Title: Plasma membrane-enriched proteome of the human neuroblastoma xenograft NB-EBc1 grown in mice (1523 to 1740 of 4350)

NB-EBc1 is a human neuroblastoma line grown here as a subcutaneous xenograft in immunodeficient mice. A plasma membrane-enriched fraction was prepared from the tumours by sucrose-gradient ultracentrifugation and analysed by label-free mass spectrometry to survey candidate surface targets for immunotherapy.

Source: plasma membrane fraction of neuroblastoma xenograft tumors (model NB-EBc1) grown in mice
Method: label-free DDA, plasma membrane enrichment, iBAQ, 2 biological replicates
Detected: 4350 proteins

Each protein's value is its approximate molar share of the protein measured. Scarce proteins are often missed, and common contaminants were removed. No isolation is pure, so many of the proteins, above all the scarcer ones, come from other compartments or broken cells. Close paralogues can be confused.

rank	gene name	accession	description	amount (ppm)	seen in	usual location
1523	FIBP	O43427	Acidic fibroblast growth factor intracellular-binding protein	56	2/2	nucleus and endomembrane system
1524	MBLAC2	Q68D91	Acyl-coenzyme A thioesterase MBLAC2	56	2/2	endoplasmic reticulum and cell membrane
1525	VBP1	P61758	Prefoldin subunit 3	56	2/2	cytoplasm and nucleus
1526	NDUFAF3	Q9BU61	NADH dehydrogenase [ubiquinone] 1 alpha subcomplex assembly factor 3	56	2/2	nucleus and mitochondrion
1527	TMEM9B	Q9NQ34	Transmembrane protein 9B	56	2/2	lysosome and early endosome membrane
1528	PTPRF	P10586	Receptor-type tyrosine-protein phosphatase F	56	2/2	membrane
1529	PEG10	Q86TG7	Retrotransposon-derived protein PEG10	56	2/2	extracellular vesicle membrane and cytoplasm
1530	C6orf120	Q7Z4R8	UPF0669 protein C6orf120	56	1/2	secreted
1531	PNP	P00491	Purine nucleoside phosphorylase	56	2/2	cytoplasm
1532	MAP1LC3B/MAP1LC3B2	Q9GZQ8	Microtubule-associated protein 1 light chain 3 beta	56	2/2	cytoplasmic vesicle and autophagosome membrane
1533	CNRIP1	Q96F85	CB1 cannabinoid receptor-interacting protein 1	56	2/2	
1534	PIGT	Q969N2	GPI-anchor transamidase component PIGT	56	2/2	endoplasmic reticulum
1535	ACVR2B	Q13705	Activin receptor type-2B	56	2/2	cell membrane
1536	EMC4	Q5J8M3	ER membrane protein complex subunit 4	56	2/2	endoplasmic reticulum
1537	FKBP14	Q9NWM8	Peptidyl-prolyl cis-trans isomerase FKBP14	55	2/2	endoplasmic reticulum
1538	CRH	P06850	Corticoliberin	55	2/2	secreted
1539	PTDSS1	P48651	Phosphatidylserine synthase 1	55	2/2	endoplasmic reticulum
1540	ANTXR1	Q9H6X2	Anthrax toxin receptor 1	55	2/2	cell membrane and cell projection
1541	IGF2BP3	O00425	Insulin-like growth factor 2 mRNA-binding protein 3	55	2/2	nucleus and cytoplasm
1542	HDAC2	Q92769	Histone deacetylase 2	55	2/2	nucleus and cytoplasm
1543	SCRN1	Q12765	Secernin-1	55	2/2	cytoplasm
1544	LCP1	P13796	Plastin-2	55	2/2	cytoplasm and cytoskeleton
1545	VMP1	Q96GC9	Vacuole membrane protein 1	55	2/2	endoplasmic reticulum and cell membrane
1546	CNST	Q6PJW8	Consortin	55	2/2	cell membrane and Golgi
1547	RSPRY1	Q96DX4	RING finger and SPRY domain-containing protein 1	55	2/2	secreted
1548	PALM3	A6NDB9	Paralemmin-3	54	2/2	cytoplasm and cell membrane
1549	ERLIN1	O75477	Erlin-1	54	2/2	endoplasmic reticulum
1550	HIP1	O00291	Huntingtin-interacting protein 1	54	2/2	cytoplasm and nucleus
1551	POGLUT2	Q6UW63	Protein O-glucosyltransferase 2	54	2/2	endoplasmic reticulum
1552	NCSTN	Q92542	Nicastrin	54	2/2	membrane and cytoplasmic vesicle membrane
1553	SLC39A9	Q9NUM3	Zinc transporter ZIP9	54	2/2	Golgi and cell membrane
1554	SRP19	P09132	Signal recognition particle 19 kDa protein	54	2/2	cytoplasm and nucleus
1555	HK2	P52789	Hexokinase-2	54	2/2	mitochondrion and cytoplasm
1556	CPNE1	Q99829	Copine-1	53	2/2	nucleus and cytoplasm
1557	DAZ3/DAZ2/DAZ4/…	Q9NR90	Deleted in azoospermia protein 3	53	2/2	cytoplasm and nucleus
1558	TMTC3	Q6ZXV5	Protein O-mannosyl-transferase TMTC3	53	2/2	membrane and endoplasmic reticulum
1559	TNPO1	Q92973	Transportin-1	53	2/2	cytoplasm and nucleus
1560	FYCO1	Q9BQS8	FYVE and coiled-coil domain-containing protein 1	53	2/2	cytoplasmic vesicle and autophagosome
1561	GMPS	P49915	GMP synthase [glutamine-hydrolyzing]	53	2/2	cytoplasm and cytosol
1562	CHCHD5	Q9BSY4	Coiled-coil-helix-coiled-coil-helix domain-containing protein 5	53	2/2	mitochondrion
1563	UBA2	Q9UBT2	SUMO-activating enzyme subunit 2	52	2/2	cytoplasm and nucleus
1564	MARS1	P56192	Methionine--tRNA ligase, cytoplasmic	52	2/2	cytoplasm and cytosol
1565	GART	P22102	Trifunctional purine biosynthetic protein adenosine-3	52	2/2	
1566	FKBP9	O95302	Peptidyl-prolyl cis-trans isomerase FKBP9	52	2/2	endoplasmic reticulum
1567	TOP1	P11387	DNA topoisomerase 1	52	2/2	nucleus and nucleolus
1568	SH3BGRL	O75368	Adapter SH3BGRL	52	2/2	cytoplasm and cytosol
1569	TMEM126A	Q9H061	Transmembrane protein 126A	52	1/2	mitochondrion
1570	RAB9A	P51151	Ras-related protein Rab-9A	52	2/2	cell membrane and endoplasmic reticulum
1571	AAAS	Q9NRG9	Aladin	52	2/2	nucleus and nuclear pore complex
1572	CMAS	Q8NFW8	N-acylneuraminate cytidylyltransferase	52	2/2	nucleus
1573	DERL1	Q9BUN8	Derlin-1	52	2/2	endoplasmic reticulum
1574	RECQL	P46063	ATP-dependent DNA helicase Q1	52	2/2	nucleus
1575	RAB12	Q6IQ22	Ras-related protein Rab-12	52	2/2	recycling endosome membrane and lysosome
1576	FKBP7	Q9Y680	Peptidyl-prolyl cis-trans isomerase FKBP7	52	2/2	endoplasmic reticulum
1577	TMEM245	Q9H330	Transmembrane protein 245	52	2/2	membrane
1578	AIMP1	Q12904	Aminoacyl tRNA synthase complex-interacting multifunctional protein 1	51	2/2	nucleus and cytoplasm
1579	EIF2S2	P20042	Eukaryotic translation initiation factor 2 subunit 2	51	2/2	cytoplasm and cytosol
1580	TAX1BP3	O14907	Tax1-binding protein 3	51	2/2	cytoplasm and nucleus
1581	PKP4	Q99569	Plakophilin-4	51	2/2	cell junction and desmosome
1582	CKS1B	P61024	Cyclin-dependent kinases regulatory subunit 1	51	2/2	
1583	QSOX2	Q6ZRP7	Sulfhydryl oxidase 2	51	2/2	membrane and secreted
1584	INSR	P06213	Insulin receptor	51	2/2	cell membrane and late endosome
1585	FHL1	Q13642	Four and a half LIM domains protein 1	51	2/2	cytoplasm and nucleus
1586	LMNB1	P20700	Lamin-B1	51	2/2	nucleus
1587	IGSF8	Q969P0	Immunoglobulin superfamily member 8	51	2/2	cell membrane
1588	AP1M1	Q9BXS5	AP-1 complex subunit mu-1	50	2/2	Golgi and cytoplasmic vesicle
1589	CHMP2A	O43633	Charged multivesicular body protein 2a	50	2/2	late endosome membrane and nucleus
1590	SLC20A2	Q08357	Sodium-dependent phosphate transporter 2	50	2/2	cell membrane and apical cell membrane
1591	RNF170	Q96K19	E3 ubiquitin-protein ligase RNF170	50	2/2	endoplasmic reticulum
1592	PDHB	P11177	Pyruvate dehydrogenase E1 component subunit beta, mitochondrial	50	2/2	mitochondrion
1593	MYL11	Q96A32	Myosin regulatory light chain 11	50	1/2	
1594	MFSD11	O43934	UNC93-like protein MFSD11	50	2/2	membrane
1595	EMILIN1	Q9Y6C2	EMILIN-1	50	2/2	secreted and extracellular space
1596	DAGLB	Q8NCG7	Diacylglycerol lipase-beta	50	2/2	cell membrane
1597	ADORA2A	P29274	Adenosine receptor A2a	50	2/2	cell membrane
1598	FYN	P06241	Tyrosine-protein kinase Fyn	50	2/2	cytoplasm and nucleus
1599	TMEM184C	Q9NVA4	Transmembrane protein 184C	50	2/2	membrane
1600	ROR2	Q01974	Tyrosine-protein kinase transmembrane receptor ROR2	50	2/2	cell membrane
1601	ALG1	Q9BT22	Chitobiosyldiphosphodolichol beta-mannosyltransferase	50	2/2	endoplasmic reticulum
1602	DCX	O43602	Neuronal migration protein doublecortin	50	2/2	cytoplasm and cell projection
1603	GRAMD4	Q6IC98	GRAM domain-containing protein 4	50	2/2	mitochondrion and endoplasmic reticulum
1604	NRSN2	Q9GZP1	Neurensin-2	49	2/2	membrane
1605	GAL	P22466	Galanin peptides	49	1/2	secreted
1606	FAM171A2	A8MVW0	Protein FAM171A2	49	2/2	membrane
1607	NUP155	O75694	Nuclear pore complex protein Nup155	49	2/2	nucleus and nuclear pore complex
1608	PTP4A1	Q93096	Protein tyrosine phosphatase type IVA 1	49	2/2	cell membrane and early endosome
1609	MCM6	Q14566	DNA replication licensing factor MCM6	49	2/2	nucleus and chromosome
1610	ADAM17	P78536	Disintegrin and metalloproteinase domain-containing protein 17	49	2/2	cell membrane
1611	CADM4	Q8NFZ8	Cell adhesion molecule 4	49	2/2	membrane
1612	ACBD3	Q9H3P7	Golgi resident protein GCP60	49	2/2	Golgi and mitochondrion
1613	NIPSNAP1	Q9BPW8	Protein NipSnap homolog 1	49	2/2	mitochondrion
1614	ARL3	P36405	ADP-ribosylation factor-like protein 3	49	2/2	Golgi and cytoplasm
1615	AGPAT1	Q99943	1-acyl-sn-glycerol-3-phosphate acyltransferase alpha	49	2/2	endoplasmic reticulum
1616	SLC27A4	Q6P1M0	Long-chain fatty acid transport protein 4	49	2/2	endoplasmic reticulum
1617	HMGN1	P05114	Non-histone chromosomal protein HMG-14	49	2/2	nucleus and cytoplasm
1618	AGO2	Q9UKV8	Protein argonaute-2	49	2/2	cytoplasm and p-body
1619	ADH5	P11766	Alcohol dehydrogenase class-3	49	2/2	cytoplasm
1620	GPAT4	Q86UL3	Glycerol-3-phosphate acyltransferase 4	48	2/2	endoplasmic reticulum
1621	SMAP	O00193	Small acidic protein	48	2/2	
1622	CNNM4	Q6P4Q7	Metal transporter CNNM4	48	2/2	cell membrane
1623	CHORDC1	Q9UHD1	Cysteine and histidine-rich domain-containing protein 1	48	2/2	
1624	MCM4	P33991	DNA replication licensing factor MCM4	48	2/2	nucleus and chromosome
1625	TMPPE	Q6ZT21	Transmembrane protein with metallophosphoesterase domain	48	2/2	membrane
1626	RAB9B	Q9NP90	Ras-related protein Rab-9B	48	2/2	cell membrane and cytoplasmic vesicle
1627	SFXN3	Q9BWM7	Sideroflexin-3	48	2/2	mitochondrion
1628	B9D2	Q9BPU9	B9 domain-containing protein 2	48	2/2	cytoplasm and cytoskeleton
1629	ADRM1	Q16186	Proteasomal ubiquitin receptor ADRM1	48	2/2	cytoplasm and nucleus
1630	ABCE1	P61221	ATP-binding cassette sub-family E member 1	48	2/2	cytoplasm and mitochondrion
1631	UGP2	Q16851	UTP--glucose-1-phosphate uridylyltransferase	48	2/2	cytoplasm
1632	BID	P55957	BH3-interacting domain death agonist	48	2/2	cytoplasm and mitochondrion
1633	RCC2	Q9P258	Protein RCC2	48	2/2	nucleus and nucleolus
1634	SNU13	P55769	NHP2-like protein 1	48	2/2	nucleus and nucleolus
1635	DDX19A	Q9NUU7	ATP-dependent RNA helicase DDX19A	47	2/2	cytoplasm and nucleus
1636	CCDC85C	A6NKD9	Coiled-coil domain-containing protein 85C	47	2/2	cell junction and tight junction
1637	TRAPPC3	O43617	Trafficking protein particle complex subunit 3	47	2/2	Golgi and endoplasmic reticulum
1638	DYNLT1	P63172	Dynein light chain Tctex-type 1	47	2/2	Golgi and cytoplasm
1639	MFN1	Q8IWA4	Mitofusin-1	47	2/2	mitochondrion and cytoplasm
1640	CMTM6	Q9NX76	CKLF-like MARVEL transmembrane domain-containing protein 6	47	2/2	cell membrane and early endosome membrane
1641	CCDC134	Q9H6E4	Coiled-coil domain-containing protein 134	47	2/2	endoplasmic reticulum and secreted
1642	ABHD16A	O95870	Phosphatidylserine lipase ABHD16A	47	2/2	membrane
1643	PEX11B	O96011	Peroxisomal membrane protein 11B	47	2/2	peroxisome
1644	MOB1A/MOB1B	Q9H8S9	MOB kinase activator 1A	47	2/2	
1645	NECTIN2	Q92692	Nectin-2	47	2/2	cell membrane
1646	MCM2	P49736	DNA replication licensing factor MCM2	47	2/2	nucleus and chromosome
1647	WARS1	P23381	Tryptophan--tRNA ligase, cytoplasmic	47	2/2	cytoplasm
1648	PRKAB1	Q9Y478	5'-AMP-activated protein kinase subunit beta-1	47	2/2	
1649	CEND1	Q8N111	Cell cycle exit and neuronal differentiation protein 1	47	2/2	membrane
1650	DDX6	P26196	Probable ATP-dependent RNA helicase DDX6	46	2/2	cytoplasm and p-body
1651	CLDND1	Q9NY35	Claudin domain-containing protein 1	46	2/2	cell junction and tight junction
1652	JAM2	P57087	Junctional adhesion molecule B	46	2/2	cell membrane and cell junction
1653	WASF1	Q92558	Actin-binding protein WASF1	46	2/2	cytoplasm and cytoskeleton
1654	ILK	Q13418	Scaffold protein ILK	46	2/2	cell junction and focal adhesion
1655	GRB2	P62993	Growth factor receptor-bound protein 2	46	2/2	nucleus and cytoplasm
1656	SMC2	O95347	Structural maintenance of chromosomes protein 2	46	2/2	nucleus and cytoplasm
1657	MAPK1	P28482	Mitogen-activated protein kinase 1	46	2/2	cytoplasm and cytoskeleton
1658	GPI	P06744	Glucose-6-phosphate isomerase	46	2/2	cytoplasm and secreted
1659	HMGB3	O15347	High mobility group protein B3	46	2/2	nucleus and chromosome
1660	HNRNPL	P14866	Heterogeneous nuclear ribonucleoprotein L	46	2/2	nucleus and nucleoplasm
1661	NAXE	Q8NCW5	NAD(P)H-hydrate epimerase	46	2/2	mitochondrion and secreted
1662	SND1	Q7KZF4	Staphylococcal nuclease domain-containing protein 1	45	2/2	cytoplasm and nucleus
1663	TTC7B	Q86TV6	Tetratricopeptide repeat protein 7B	45	2/2	cytoplasm and cytosol
1664	TBCB	Q99426	Tubulin-folding cofactor B	45	2/2	cytoplasm and cytoskeleton
1665	SMC4	Q9NTJ3	Structural maintenance of chromosomes protein 4	45	2/2	nucleus and cytoplasm
1666	RGS19	P49795	Regulator of G-protein signaling 19	45	2/2	membrane
1667	ALG3	Q92685	Dol-P-Man:Man(5)GlcNAc(2)-PP-Dol alpha-1,3-mannosyltransferase	45	2/2	endoplasmic reticulum
1668	CAMLG	P49069	Guided entry of tail-anchored proteins factor CAMLG	45	2/2	endoplasmic reticulum
1669	UBE2K	P61086	Ubiquitin-conjugating enzyme E2 K	45	2/2	cytoplasm
1670	ATP11B	Q9Y2G3	Phospholipid-transporting ATPase IF	45	2/2	recycling endosome membrane and early endosome
1671	SQLE	Q14534	Squalene monooxygenase	44	2/2	microsome membrane and endoplasmic reticulum
1672	CNNM3	Q8NE01	Metal transporter CNNM3	44	2/2	cell membrane
1673	SNRPD2	P62316	Small nuclear ribonucleoprotein Sm D2	44	2/2	cytoplasm and cytosol
1674	ORMDL2	Q53FV1	ORM1-like protein 2	44	2/2	endoplasmic reticulum
1675	RAB32	Q13637	Ras-related protein Rab-32	44	2/2	mitochondrion and cytoplasmic vesicle
1676	EFTUD2	Q15029	116 kDa U5 small nuclear ribonucleoprotein component	44	2/2	nucleus
1677	EGFR	P00533	Epidermal growth factor receptor	44	2/2	cell membrane and endoplasmic reticulum
1678	CLCN7	P51798	H(+)/Cl(-) exchange transporter 7	44	2/2	lysosome
1679	SARS1	P49591	Serine--tRNA ligase, cytoplasmic	44	2/2	cytoplasm and nucleus
1680	TRIM72	Q6ZMU5	Tripartite motif-containing protein 72	44	1/2	cell membrane and sarcolemma
1681	LAMB1	P07942	Laminin subunit beta-1	44	2/2	secreted and extracellular space
1682	CLIC4	Q9Y696	Chloride intracellular channel protein 4	44	2/2	cytoplasm and cytoskeleton
1683	LRRC8C	Q8TDW0	Volume-regulated anion channel subunit LRRC8C	44	2/2	cell membrane and endoplasmic reticulum
1684	LEPROTL1	O95214	Leptin receptor overlapping transcript-like 1	44	1/2	membrane
1685	USP14	P54578	Ubiquitin carboxyl-terminal hydrolase 14	44	2/2	cytoplasm and cell membrane
1686	IMPDH2	P12268	Inosine-5'-monophosphate dehydrogenase 2	44	2/2	cytoplasm and nucleus
1687	MCM5	P33992	DNA replication licensing factor MCM5	44	2/2	nucleus and chromosome
1688	FLRT3	Q9NZU0	Leucine-rich repeat transmembrane protein FLRT3	44	2/2	cell membrane and presynaptic cell membrane
1689	DNAJC19	Q96DA6	Mitochondrial import inner membrane translocase subunit TIM14	43	2/2	mitochondrion
1690	NSFL1C	Q9UNZ2	NSFL1 cofactor p47	43	2/2	nucleus and Golgi
1691	RTRAF	Q9Y224	RNA transcription, translation and transport factor protein	43	2/2	nucleus and cytoplasm
1692	SRP72	O76094	Signal recognition particle subunit SRP72	43	2/2	cytoplasm and endoplasmic reticulum
1693	TWF1	Q12792	Twinfilin-1	43	2/2	cytoplasm and cytoskeleton
1694	RCN3	Q96D15	Reticulocalbin-3	43	2/2	endoplasmic reticulum
1695	ITGB3	P05106	Integrin beta-3	43	2/2	cell membrane and cell projection
1696	GGCT	O75223	Gamma-glutamylcyclotransferase	43	2/2	
1697	PLPP6	Q8IY26	Polyisoprenoid diphosphate/phosphate phosphohydrolase PLPP6	43	2/2	endoplasmic reticulum and nucleus
1698	TRABD	Q9H4I3	TraB domain-containing protein	43	2/2	
1699	CBR1	P16152	Carbonyl reductase [NADPH] 1	43	2/2	cytoplasm
1700	PTGFRN	Q9P2B2	Prostaglandin F2 receptor negative regulator	43	2/2	endoplasmic reticulum and Golgi
1701	SETDB1	Q15047	Histone-lysine N-methyltransferase SETDB1	43	2/2	nucleus and cytoplasm
1702	ERG28	Q9UKR5	Ergosterol biosynthetic protein 28 homolog	43	2/2	endoplasmic reticulum
1703	SGTA	O43765	Small glutamine-rich tetratricopeptide repeat-containing protein alpha	42	2/2	cytoplasm and nucleus
1704	SEC61A2	Q9H9S3	Protein transport protein Sec61 subunit alpha isoform 2	42	1/2	endoplasmic reticulum
1705	RNF5	Q99942	E3 ubiquitin-protein ligase RNF5	42	2/2	cell membrane and mitochondrion
1706	TMEM11	P17152	Transmembrane protein 11, mitochondrial	42	2/2	mitochondrion
1707	MMP15	P51511	Matrix metalloproteinase-15	42	2/2	membrane
1708	ADCY6	O43306	Adenylate cyclase type 6	42	2/2	cell membrane and cell projection
1709	DDX21	Q9NR30	Nucleolar RNA helicase 2	42	2/2	nucleus and nucleolus
1710	ITPA	Q9BY32	Inosine triphosphate pyrophosphatase	42	2/2	cytoplasm
1711	PTPRG	P23470	Receptor-type tyrosine-protein phosphatase gamma	42	2/2	membrane
1712	CAMK2G	Q13555	Calcium/calmodulin-dependent protein kinase type II subunit gamma	42	2/2	sarcoplasmic reticulum membrane
1713	PRKAA1	Q13131	5'-AMP-activated protein kinase catalytic subunit alpha-1	42	2/2	cytoplasm and nucleus
1714	HAT1	O14929	Histone acetyltransferase type B catalytic subunit	42	2/2	nucleus and mitochondrion
1715	CIAPIN1	Q6FI81	Anamorsin	42	2/2	cytoplasm and nucleus
1716	PRNP	P04156	Major prion protein	42	2/2	cell membrane and Golgi
1717	KPNA6/KPNA5	O60684	Importin subunit alpha-7	42	2/2	
1718	SNRPD3	P62318	Small nuclear ribonucleoprotein Sm D3	42	2/2	cytoplasm and cytosol
1719	YME1L1	Q96TA2	ATP-dependent zinc metalloprotease YME1L1	42	2/2	mitochondrion
1720	AIP	O00170	AH receptor-interacting protein	41	2/2	cytoplasm
1721	PPIC	P45877	Peptidyl-prolyl cis-trans isomerase C	41	2/2	cytoplasm
1722	PSME2	Q9UL46	Proteasome activator complex subunit 2	41	2/2	
1723	DDX1	Q92499	ATP-dependent RNA helicase DDX1	41	2/2	nucleus and cytoplasm
1724	ARPC1B	O15143	Actin-related protein 2/3 complex subunit 1B	41	2/2	cytoplasm and cytoskeleton
1725	LANCL1	O43813	Glutathione S-transferase LANCL1	41	2/2	cytoplasm and cell membrane
1726	ACP2	P11117	Lysosomal acid phosphatase	41	2/2	lysosome
1727	NDUFAB1	O14561	Acyl carrier protein, mitochondrial	41	2/2	mitochondrion
1728	PFDN1	O60925	Prefoldin subunit 1	41	2/2	
1729	MINPP1	Q9UNW1	Multiple inositol polyphosphate phosphatase 1	41	2/2	endoplasmic reticulum and secreted
1730	MBOAT2	Q6ZWT7	Membrane-bound glycerophospholipid O-acyltransferase 2	41	2/2	endoplasmic reticulum
1731	TPD52	P55327	Tumor protein D52	41	2/2	
1732	OS9	Q13438	Protein OS-9	41	2/2	endoplasmic reticulum
1733	ANKRD46	Q86W74	Ankyrin repeat domain-containing protein 46	41	2/2	membrane
1734	HLA-C	P10321	HLA class I histocompatibility antigen, C alpha chain	40	2/2	cell membrane and endoplasmic reticulum
1735	PLIN3	O60664	Perilipin-3	40	2/2	lipid droplet and endosome membrane
1736	TXNDC15	Q96J42	Thioredoxin domain-containing protein 15	40	2/2	cell projection and cilium membrane
1737	BNIP1	Q12981	Vesicle transport protein SEC20	40	2/2	endoplasmic reticulum and mitochondrion
1738	KARS1	Q15046	Lysine--tRNA ligase	40	2/2	cytoplasm and cytosol
1739	RFT1	Q96AA3	Man(5)GlcNAc(2)-PP-dolichol translocation protein RFT1	40	2/2	endoplasmic reticulum
1740	SYT2	Q8N9I0	Synaptotagmin-2	40	2/2	cytoplasmic vesicle and secretory vesicle